# xdhA (Xanthine dehydrogenase) in Pseudomonas aeruginosa [Q9I3I9]

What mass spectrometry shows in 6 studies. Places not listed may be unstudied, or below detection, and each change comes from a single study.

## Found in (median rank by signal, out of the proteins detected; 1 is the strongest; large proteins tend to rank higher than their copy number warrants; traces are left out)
pellicle biofilm — no. 680 of 1800 (1 study)
cultured cells (Pseudomonas aeruginosa with Pseudomonas phage WCHPA-P1) — no. 2100 of 3400 (1 study)
cultured cells — no. 2500 of 4100 (3 studies, 2100 to 2700)

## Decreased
oxaborole-resistant mutant 5 vs wild type — Pseudomonas aeruginosa cultured in LB medium to early stationary phase — quantified only in Wild type (n=4)
oxaborole-resistant mutant 7 vs wild type — Pseudomonas aeruginosa cultured in LB medium to early stationary phase — 2× (n=4)
oxaborole-resistant mutant 11 vs wild type — Pseudomonas aeruginosa cultured in LB medium to early stationary phase — 1.5× (n=4)
nutrient-replete growth vs 48 h nitrogen starvation — Pseudomonas aeruginosa UCBPP-PA14 cells in MOPS minimal medium — 2.5× (n=4)